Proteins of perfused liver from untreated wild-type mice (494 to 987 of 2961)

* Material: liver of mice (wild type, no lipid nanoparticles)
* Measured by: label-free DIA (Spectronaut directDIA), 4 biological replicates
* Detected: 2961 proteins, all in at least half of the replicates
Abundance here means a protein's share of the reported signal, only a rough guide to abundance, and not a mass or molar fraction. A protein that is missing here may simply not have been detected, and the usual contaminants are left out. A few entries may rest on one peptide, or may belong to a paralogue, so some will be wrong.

* Ethe1 [Q9DCM0] — 0.05%
* Hsd11b1 [P50172] — 0.05%
* Serpina1d [Q00897] — 0.05%
* Pgam1 [Q9DBJ1] — 0.049%
* Ttpa [Q8BWP5] — 0.049%
* Cyp2c50 [Q91X77] — 0.049%
* Hagh [Q99KB8] — 0.049%
* Rps12 [P63323] — 0.049%
* Pnpo [Q91XF0] — 0.049%
* Prpf39 [Q8K2Z2] — 0.049%
* Ces3a [Q63880] — 0.049%
* Pcbp2 [Q61990] — 0.049%
* Hnrnpk [P61979] — 0.049%
* Gstk1 [Q9DCM2] — 0.049%
* Mpc2 [Q9D023] — 0.049%
* Rpl7 [P14148] — 0.049%
* Ywhaz [P63101] — 0.049%
* Myadm [O35682] — 0.049%
* Cpt2 [P52825] — 0.049%
* Ndufb1 [P0DN34] — 0.049%
* Sds [Q8VBT2] — 0.048%
* Psma6 [Q9QUM9] — 0.048%
* Sfxn1 [Q99JR1] — 0.048%
* Gstt2 [Q61133] — 0.048%
* Dnpep [Q9Z2W0] — 0.048%
* Bsg [P18572] — 0.048%
* Eif2s3x [Q9Z0N1] — 0.048%
* Mtarc2 [Q922Q1] — 0.048%
* Gamt [O35969] — 0.048%
* Opa3 [Q505D7] — 0.047%
* Chdh [Q8BJ64] — 0.047%
* H1-4 [P43274] — 0.047%
* Aqp1 [Q02013] — 0.047%
* Acsm5 [Q8BGA8] — 0.047%
* Cldn3 [Q9Z0G9] — 0.047%
* Mgst3 [Q9CPU4] — 0.047%
* Gclc [P97494] — 0.047%
* Pcca [Q91ZA3] — 0.046%
* Taldo1 [Q93092] — 0.046%
* Ndufa11 [Q9D8B4] — 0.046%
* Apoa1 [Q00623] — 0.046%
* Cmbl [Q8R1G2] — 0.046%
* Prdx2 [Q61171] — 0.046%
* Bckdhb [Q6P3A8] — 0.046%
* Uqcrfs1 [Q9CR68] — 0.046%
* Slc25a3 [Q8VEM8] — 0.046%
* Anxa4 [P97429] — 0.046%
* Agmat [A2AS89] — 0.046%
* Derl2 [Q8BNI4] — 0.046%
* Gsto1 [O09131] — 0.046%
* Naxe [Q8K4Z3] — 0.046%
* Mpst [Q99J99] — 0.045%
* Cfl2 [P45591] — 0.045%
* Psma2 [P49722] — 0.045%
* Fdps [Q920E5] — 0.045%
* Uqcrq [Q9CQ69] — 0.045%
* Hdhd3 [Q9CYW4] — 0.045%
* Rpl9 [P51410] — 0.045%
* Mbl2 [P41317] — 0.045%
* Dbt [P53395] — 0.045%
* Vta1 [Q9CR26] — 0.045%
* Serpinb1a [Q9D154] — 0.045%
* Acy3 [Q91XE4] — 0.044%
* Sh3d21 [Q7TSG5] — 0.044%
* Gbe1 [Q9D6Y9] — 0.044%
* Tmem87a [Q8BXN9] — 0.044%
* Macrod1 [Q922B1] — 0.044%
* Atp5pb [Q9CQQ7] — 0.044%
* Elovl5 [Q8BHI7] — 0.044%
* Glyat [Q91XE0] — 0.044%
* Tango2 [P54797] — 0.044%
* Arhgdia [Q99PT1] — 0.044%
* Rpl10a [P53026] — 0.044%
* Amacr [O09174] — 0.044%
* Ndufb11 [O09111] — 0.044%
* Echdc2 [Q3TLP5] — 0.043%
* Rpl30 [P62889] — 0.043%
* Snd1 [Q78PY7] — 0.043%
* Cisd1 [Q91WS0] — 0.043%
* Gstm6 [O35660] — 0.043%
* Txndc5 [Q91W90] — 0.043%
* Coq8a [Q60936] — 0.043%
* Rps5 [P97461] — 0.042%
* Ugt3a2 [Q8JZZ0] — 0.042%
* Aacs [Q9D2R0] — 0.042%
* Gchfr [P99025] — 0.042%
* Dpyd [Q8CHR6] — 0.042%
* Ndufa2 [Q9CQ75] — 0.042%
* Ndufs5 [Q99LY9] — 0.042%
* Pnp [P23492] — 0.042%
* Ywhab [Q9CQV8] — 0.042%
* Uqcrb [Q9D855] — 0.042%
* Hsd17b2 [P51658] — 0.042%
* Cox7a2 [P48771] — 0.041%
* Akr7a2 [Q8CG76] — 0.041%
* Ube2l3 [P68037] — 0.041%
* Ttc38 [A3KMP2] — 0.041%
* Hacd3 [Q8K2C9] — 0.041%
* Psmc2 [P46471] — 0.041%
* Eva1a [Q91WM6] — 0.041%
* Srsf2 [Q62093] — 0.041%
* Eif5a [P63242] — 0.041%
* Cyp4a14 [O35728] — 0.041%
* Psmb4 [P99026] — 0.041%
* Kng1 [O08677] — 0.041%
* Ech1 [O35459] — 0.041%
* Ctsc [P97821] — 0.041%
* Ndufab1 [Q9CR21] — 0.04%
* Mal2 [Q8BI08] — 0.04%
* Protein C19orf12 homolog (Q8WUR0) — 0.04%
* Cyp1a2 [P00186] — 0.04%
* Pdia4 [P08003] — 0.04%
* H1-2 [P15864] — 0.04%
* Rpl4 [Q9D8E6] — 0.04%
* Ugt1a6 [Q64435] — 0.04%
* Sdhd [Q9CXV1] — 0.04%
* Cct4 [P80315] — 0.04%
* Obscn [A2AAJ9] — 0.04%
* Rpl34 [Q9D1R9] — 0.04%
* Atp1b3 [P97370] — 0.04%
* Pctp [P53808] — 0.04%
* Mpc1 [P63030] — 0.04%
* Naprt [Q8CC86] — 0.04%
* Nipsnap3b [Q9CQE1] — 0.04%
* Trap1 [Q9CQN1] — 0.04%
* Fdx1 [P46656] — 0.039%
* Ndufs8 [Q8K3J1] — 0.039%
* Psma4 [Q9R1P0] — 0.039%
* Psmb5 [O55234] — 0.039%
* Thrsp [Q62264] — 0.039%
* Arpc4 [P59999] — 0.039%
* Cct3 [P80318] — 0.039%
* Phpt1 [Q9DAK9] — 0.039%
* Slc22a27 [Q76M72] — 0.039%
* Aldh5a1 [Q8BWF0] — 0.039%
* Ssr4 [Q62186] — 0.039%
* Cbs [Q91WT9] — 0.039%
* Rab5c [P35278] — 0.039%
* Gpd1l [Q3ULJ0] — 0.039%
* Acad8 [Q9D7B6] — 0.039%
* Rab11b [P46638] — 0.039%
* Slc25a1 [Q8JZU2] — 0.039%
* Ganab [Q8BHN3] — 0.039%
* Gstm7 [Q80W21] — 0.039%
* As3mt [Q91WU5] — 0.038%
* H6pd [Q8CFX1] — 0.038%
* Cox5b [P19536] — 0.038%
* Glyctk [Q8QZY2] — 0.038%
* Vdac3 [Q60931] — 0.038%
* Timm23 [Q9WTQ8] — 0.038%
* Ap2s1 [P62743] — 0.038%
* Cotl1 [Q9CQI6] — 0.038%
* Rpl28 [P41105] — 0.038%
* Txn [P10639] — 0.038%
* Ncl [P09405] — 0.038%
* Tmed10 [Q9D1D4] — 0.038%
* Plpbp [Q9Z2Y8] — 0.038%
* Lypla1 [P97823] — 0.038%
* Mccc1 [Q99MR8] — 0.038%
* Ces1c [P23953] — 0.038%
* Gpi [P06745] — 0.038%
* Gcsh [Q91WK5] — 0.038%
* Canx [P35564] — 0.038%
* Ndufs2 [Q91WD5] — 0.038%
* Lman1 [Q9D0F3] — 0.038%
* Nars1 [Q8BP47] — 0.037%
* Sult1d1 [Q3UZZ6] — 0.037%
* Lgmn [O89017] — 0.037%
* Aldoa [P05064] — 0.037%
* Lsm3 [P62311] — 0.037%
* Scp2 [P32020] — 0.037%
* Sumo2/Sumo3 [P61957] — 0.037%
* Actr2 [P61161] — 0.037%
* Abhd11 [Q8K4F5] — 0.037%
* Fabp2 [P55050] — 0.037%
* Rpl7a [P12970] — 0.037%
* Lactb2 [Q99KR3] — 0.037%
* Pls3 [Q99K51] — 0.037%
* Ca2 [P00920] — 0.037%
* Nme1 [P15532] — 0.037%
* Rpl21 [O09167] — 0.037%
* Snx3 [O70492] — 0.037%
* Hnrnpa2b1 [O88569] — 0.036%
* Cdc42 [P60766] — 0.036%
* Strn [O55106] — 0.036%
* Rap1b [Q99JI6] — 0.036%
* Prkca [P20444] — 0.036%
* Ndufa10 [Q99LC3] — 0.036%
* Sec14l4 [Q8R0F9] — 0.036%
* Ddost [O54734] — 0.036%
* Slc6a13 [P31649] — 0.036%
* Abcd3 [P55096] — 0.036%
* Sqor [Q9R112] — 0.036%
* Prps1 [Q9D7G0] — 0.036%
* Acox2 [Q9QXD1] — 0.036%
* Actr3 [Q99JY9] — 0.036%
* Slc25a4 [P48962] — 0.036%
* Acad11 [Q80XL6] — 0.036%
* Acot4 [Q8BWN8] — 0.036%
* Lsm2 [O35900] — 0.036%
* Ube2i [P63280] — 0.035%
* Cct2 [P80314] — 0.035%
* Acot2 [Q9QYR9] — 0.035%
* Rpn2 [Q9DBG6] — 0.035%
* Gys2 [Q8VCB3] — 0.035%
* Echdc1 [Q9D9V3] — 0.035%
* Hebp1 [Q9R257] — 0.035%
* Rpl23 [P62830] — 0.035%
* Atp1a1 [Q8VDN2] — 0.035%
* Tfam [P40630] — 0.035%
* Gls2 [Q571F8] — 0.035%
* Surf4 [Q64310] — 0.035%
* Baat [Q91X34] — 0.035%
* Tgm2 [P21981] — 0.035%
* Pm20d1 [Q8C165] — 0.035%
* Tubb5 [P99024] — 0.035%
* Pura [P42669] — 0.035%
* Ap1s1 [P61967] — 0.035%
* Sult3a1 [O35403] — 0.035%
* Rnh1 [Q91VI7] — 0.034%
* Cltc [Q68FD5] — 0.034%
* Rpl32 [P62911] — 0.034%
* Ndufa9 [Q9DC69] — 0.034%
* Prdx4 [O08807] — 0.034%
* Agxt2 [Q3UEG6] — 0.034%
* Ddi2 [A2ADY9] — 0.034%
* Cpt1a [P97742] — 0.034%
* Rmdn1 [Q9DCV4] — 0.034%
* Rps24 [P62849] — 0.034%
* Fahd1 [Q8R0F8] — 0.034%
* Psmb9 [P28076] — 0.034%
* Atox1 [O08997] — 0.034%
* Gc [P21614] — 0.034%
* Eef1b [O70251] — 0.034%
* Rpl18a [P62717] — 0.034%
* Rab2a [P53994] — 0.034%
* Ttc36 [Q8VBW8] — 0.034%
* Aqp9 [Q9JJJ3] — 0.034%
* Fahd2a [Q3TC72] — 0.034%
* Acad9 [Q8JZN5] — 0.034%
* Ppcs [Q8VDG5] — 0.034%
* Bckdha [P50136] — 0.034%
* Thnsl2 [Q80W22] — 0.034%
* Hacd2 [Q9D3B1] — 0.034%
* Ndufb8 [Q9D6J5] — 0.034%
* Cyp4a10 [O88833] — 0.034%
* Psma1 [Q9R1P4] — 0.034%
* Uba1 [Q02053] — 0.034%
* Rab1a [P62821] — 0.034%
* Galk1 [Q9R0N0] — 0.033%
* Pmm2 [Q9Z2M7] — 0.033%
* Coro1b [Q9WUM3] — 0.033%
* Ndufb10 [Q9DCS9] — 0.033%
* Ndufb6 [Q3UIU2] — 0.033%
* Cct8 [P42932] — 0.033%
* Rhoc [Q62159] — 0.033%
* Prpsap1 [Q9D0M1] — 0.033%
* Lonp1 [Q8CGK3] — 0.033%
* Lman2 [Q9DBH5] — 0.033%
* Srp9 [P49962] — 0.033%
* Ywhag [P61982] — 0.033%
* Pdxk [Q8K183] — 0.033%
* Rab18 [P35293] — 0.033%
* Tcp1 [P11983] — 0.033%
* Derl1 [Q99J56] — 0.033%
* Aadat [Q9WVM8] — 0.033%
* Mrpl16 [Q99N93] — 0.033%, found in 3 of 4
* Cryl1 [Q99KP3] — 0.033%
* Tmem30a [Q8VEK0] — 0.033%
* Srsf7 [Q8BL97] — 0.033%
* Spcs3 [Q6ZWQ7] — 0.033%
* Rpl38 [Q9JJI8] — 0.033%
* Etfrf1 [Q91V16] — 0.033%
* Mmut [P16332] — 0.033%
* Ces2e [Q8BK48] — 0.033%
* Ldhd [Q7TNG8] — 0.033%
* Txndc17 [Q9CQM5] — 0.033%
* Mup3 [P04939] — 0.033%
* Pdhb [Q9D051] — 0.033%
* Pter [Q60866] — 0.032%
* Atp1b1 [P14094] — 0.032%
* Gnb2 [P62880] — 0.032%
* Lpcat3 [Q91V01] — 0.032%
* Serpina3k [P07759] — 0.032%
* Dhfr [P00375] — 0.032%
* Mtfr1l [Q9CWE0] — 0.032%
* Cyp2c54 [Q6XVG2] — 0.032%
* Tmem19 [Q91W52] — 0.032%
* Atic [Q9CWJ9] — 0.032%
* Rbm47 [Q91WT8] — 0.032%
* Cept1 [Q8BGS7] — 0.032%
* Ddc [O88533] — 0.032%
* Kmo [Q91WN4] — 0.032%
* Hdlbp [Q8VDJ3] — 0.032%
* Aspg [A0JNU3] — 0.032%
* Fetub [Q9QXC1] — 0.032%
* Psmb3 [Q9R1P1] — 0.032%
* Acot7 [Q91V12] — 0.032%
* U2af1 [Q9D883] — 0.032%
* Chchd3 [Q9CRB9] — 0.031%
* Pcyt2 [Q922E4] — 0.031%
* Sdhc [Q9CZB0] — 0.031%
* Lta4h [P24527] — 0.031%
* Cct7 [P80313] — 0.031%
* Auh [Q9JLZ3] — 0.031%
* Scrn2 [Q8VCA8] — 0.031%
* Ca1 [P13634] — 0.031%
* Pabpn1 [Q8CCS6] — 0.031%
* Gps1 [Q99LD4] — 0.031%
* Cct6a [P80317] — 0.031%
* Rps26 [P62855] — 0.031%
* Bbox1 [Q924Y0] — 0.031%
* Hmgcs1 [Q8JZK9] — 0.031%
* Rab6a [P35279] — 0.031%
* Rpl39 [P62892] — 0.031%
* Pzp [Q61838] — 0.031%
* Tmx2 [Q9D710] — 0.031%
* Vapb [Q9QY76] — 0.031%
* Hsdl2 [Q2TPA8] — 0.031%
* Rpl11 [Q9CXW4] — 0.031%
* Npc2 [Q9Z0J0] — 0.031%
* Creg1 [O88668] — 0.031%
* Serpina1a/Serpina1c [P07758] — 0.031%
* Rab14 [Q91V41] — 0.031%
* Acss3 [Q14DH7] — 0.031%
* Rnf114 [Q9ET26] — 0.031%
* C1qbp [O35658] — 0.031%
* Ndufa12 [Q7TMF3] — 0.031%
* Acot12 [Q9DBK0] — 0.031%
* Hsd17b11 [Q9EQ06] — 0.031%
* Plpp3 [Q99JY8] — 0.031%
* Sigmar1 [O55242] — 0.031%
* Ier3ip1 [Q9CR20] — 0.031%
* Hibch [Q8QZS1] — 0.031%
* Tmem167a [Q9CR64] — 0.03%
* Grpel1 [Q99LP6] — 0.03%
* Elob [P62869] — 0.03%
* Nampt [Q99KQ4] — 0.03%
* Spcs2 [Q9CYN2] — 0.03%
* Acp5 [Q05117] — 0.03%
* Endog [O08600] — 0.03%
* Psmd11 [Q8BG32] — 0.03%
* Ttr [P07309] — 0.03%
* Gpt2 [Q8BGT5] — 0.03%
* Nudt7 [Q99P30] — 0.03%
* Psmb1 [O09061] — 0.03%
* Rpl3 [P27659] — 0.03%
* Tpm3 [P21107] — 0.03%
* Cyp2a12 [P56593] — 0.03%
* Nudt14 [Q9D142] — 0.03%
* Ywhaq [P68254] — 0.03%
* Eef1d [P57776] — 0.03%
* Ttn [A2ASS6] — 0.03%
* H2-K1 [P01901] — 0.03%
* Ctsz [Q9WUU7] — 0.03%
* Ndufs4 [Q9CXZ1] — 0.03%
* L2hgdh [Q91YP0] — 0.03%
* Hnrnph1 [O35737] — 0.03%
* Ogdh [Q60597] — 0.03%
* Otub1 [Q7TQI3] — 0.03%
* Pabpc1 [P29341] — 0.029%
* Cct5 [P80316] — 0.029%
* Rps27 [Q6ZWU9] — 0.029%
* Pa2g4 [P50580] — 0.029%
* Clta [O08585] — 0.029%
* Snx12 [O70493] — 0.029%
* Mccc2 [Q3ULD5] — 0.029%
* Cndp2 [Q9D1A2] — 0.029%
* Ahsa1 [Q8BK64] — 0.029%
* Eif4h [Q9WUK2] — 0.029%
* Hint1 [P70349] — 0.029%
* Dnaja3 [Q99M87] — 0.029%
* Slc25a11 [Q9CR62] — 0.029%
* Ndufb9 [Q9CQJ8] — 0.029%
* Nat8f2 [Q8CHQ9] — 0.029%
* Fads2 [Q9Z0R9] — 0.029%
* Dynll2 [Q9D0M5] — 0.029%
* Erp29 [P57759] — 0.029%
* Fbxo22 [Q78JE5] — 0.029%
* Iqgap2 [Q3UQ44] — 0.029%
* Aldh16a1 [Q571I9] — 0.029%
* Mrpl18 [Q9CQL5] — 0.029%
* Ptbp1 [P17225] — 0.029%
* Nat2 [P50295] — 0.029%
* Thrap3 [Q569Z6] — 0.029%
* Anp32a [O35381] — 0.028%
* Gk [Q64516] — 0.028%
* Acadsb [Q9DBL1] — 0.028%
* Set [Q9EQU5] — 0.028%
* Psmd6 [Q99JI4] — 0.028%
* Twf1 [Q91YR1] — 0.028%
* Tbc1d30 [Q69ZT9] — 0.028%
* Pxmp2 [P42925] — 0.028%
* Ndufc2 [Q9CQ54] — 0.028%
* Ig heavy chain V region AC38 205.12 (P06330) — 0.028%
* Adss1 [P28650] — 0.028%
* Kynu [Q9CXF0] — 0.028%
* Anp32b [Q9EST5] — 0.028%
* A1bg [Q19LI2] — 0.028%
* Ap1b1 [O35643] — 0.028%
* Rdx [P26043] — 0.028%
* Crot [Q9DC50] — 0.028%
* Ighg1 [P01868] — 0.028%
* Hsd17b12 [O70503] — 0.028%
* Cideb [O70303] — 0.028%
* Psmb8 [P28063] — 0.028%
* Sypl1 [O09117] — 0.028%
* Poldip2 [Q91VA6] — 0.028%
* Cyp2c70 [Q91W64] — 0.028%
* Hsd3b3 [P26150] — 0.028%
* Rab7a [P51150] — 0.028%
* Gckr [Q91X44] — 0.028%
* Snx1 [Q9WV80] — 0.028%
* Rps21 [Q9CQR2] — 0.028%
* Ehd3 [Q9QXY6] — 0.028%
* Rpl5 [P47962] — 0.028%
* Copb2 [O55029] — 0.028%
* Ldah [Q8BVA5] — 0.028%
* Slc22a1 [O08966] — 0.028%
* Hnrnpab [Q99020] — 0.028%
* Apeh [Q8R146] — 0.028%
* Apoe [P08226] — 0.028%
* Sugct [Q7TNE1] — 0.028%
* Vkorc1l1 [Q6TEK5] — 0.028%
* Mrps23 [Q8VE22] — 0.028%
* Mavs [Q8VCF0] — 0.028%
* Gnpnat1 [Q9JK38] — 0.027%
* Gfus [P23591] — 0.027%
* Cd81 [P35762] — 0.027%
* Erp44 [Q9D1Q6] — 0.027%
* Pmpcb [Q9CXT8] — 0.027%
* Gm4952 [Q5FW57] — 0.027%
* Capza2 [P47754] — 0.027%
* Sec23a [Q01405] — 0.027%
* Capzb [P47757] — 0.027%
* Mlycd [Q99J39] — 0.027%
* Psmd9 [Q9CR00] — 0.027%
* Ndufa5 [Q9CPP6] — 0.027%
* Nudt19 [P11930] — 0.027%
* Mtco1 [P00397] — 0.027%
* Pdk1 [Q8BFP9] — 0.027%
* Uqcrh [P99028] — 0.027%
* Ggact [Q923B0] — 0.027%
* Prkcsh [O08795] — 0.027%
* Cpox [P36552] — 0.027%
* Sh3bgrl [Q9JJU8] — 0.027%
* Lyplal1 [Q3UFF7] — 0.027%
* Glod4 [Q9CPV4] — 0.027%
* Mtres1 [Q9CQF4] — 0.027%
* Rpl23a [P62751] — 0.027%
* Anxa11 [P97384] — 0.027%
* Oplah [Q8K010] — 0.027%
* Prodh2 [Q8VCZ9] — 0.027%
* Eif2s1 [Q6ZWX6] — 0.027%
* Tmx1 [Q8VBT0] — 0.027%
* Pafah1b2 [Q61206] — 0.027%
* Ces1e [Q64176] — 0.027%
* Rpl15 [Q9CZM2] — 0.027%
* C3 [P01027] — 0.027%
* Atg3 [Q9CPX6] — 0.027%
* Ndufa6 [Q9CQZ5] — 0.027%
* Ube2k [P61087] — 0.027%
* Hpgd [Q8VCC1] — 0.027%
* Krt18 [P05784] — 0.027%
* Fga [E9PV24] — 0.027%
* Glrx [Q9QUH0] — 0.026%
* Rad23b [P54728] — 0.026%
* Psme2 [P97372] — 0.026%
* Cmpk1 [Q9DBP5] — 0.026%
* Pon3 [Q62087] — 0.026%
* Acy1 [Q99JW2] — 0.026%
* Aox3 [G3X982] — 0.026%
* Psmc5 [P62196] — 0.026%
* Usp5 [P56399] — 0.026%
* Scly [Q9JLI6] — 0.026%
* Eif1ax [Q8BMJ3] — 0.026%
* Hars1 [Q61035] — 0.026%
* Trmt112 [Q9DCG9] — 0.026%
* Afmid [Q8K4H1] — 0.026%
* Tram1 [Q91V04] — 0.026%
* Nudt2 [P56380] — 0.026%
* Fkbp2 [P45878] — 0.026%
* Gsr [P47791] — 0.026%
* Arpc5l [Q9D898] — 0.026%
* Dhrs7b [Q99J47] — 0.026%
* H2bc7/H2bc14/H2bc3/… [P10853] — 0.026%
* Hrg [Q9ESB3] — 0.026%
* Eif1 [P48024] — 0.026%
* Urod [P70697] — 0.026%
* Cttn [Q60598] — 0.026%
* Psme1 [P97371] — 0.026%
* Shpk [Q9D5J6] — 0.026%
* Dhrs3 [O88876] — 0.026%
* Tmem254 [P0DN89] — 0.026%